== Staphylococcus aureus SAOUHSC_00997 – Uncharacterized protein SAOUHSC_00997 ==

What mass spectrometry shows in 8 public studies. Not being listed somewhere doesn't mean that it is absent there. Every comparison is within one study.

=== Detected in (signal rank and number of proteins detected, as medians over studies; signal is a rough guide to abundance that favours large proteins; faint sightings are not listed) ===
  cultured cells | #810 of 1500 (7 studies, 430 to 1000)

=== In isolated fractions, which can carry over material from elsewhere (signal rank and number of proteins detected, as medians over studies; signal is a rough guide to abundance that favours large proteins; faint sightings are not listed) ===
  cultured cells, culture medium | #160 of 590 (1 study)

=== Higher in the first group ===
  culture supernatant of Staphylococcus aureus NCTC 8325 cells | sorafenib (1.5 µM) vs DMSO | 2.7x (n=4)
  Staphylococcus aureus cultures exposed to acidic DMEM | stp deletion vs wild type | 1.9x (n=4)

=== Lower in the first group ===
  Staphylococcus aureus USA300 JE2 strains grown in Mueller-Hinton broth | monensin-resistant mutant 1 vs susceptible parent strain | 1.4x (n=2)
  Staphylococcus aureus USA300 JE2 strains grown in Mueller-Hinton broth | monensin-resistant mutant 2 vs susceptible parent strain | 1.5x (n=2)
  Staphylococcus aureus USA300 JE2 strains grown in Mueller-Hinton broth | monensin-resistant mutant 3 vs susceptible parent strain | 1.6x (n=2)
  Staphylococcus aureus USA300 JE2 strains grown in Mueller-Hinton broth | monensin-resistant mutant 4 vs susceptible parent strain | 1.3x (n=2)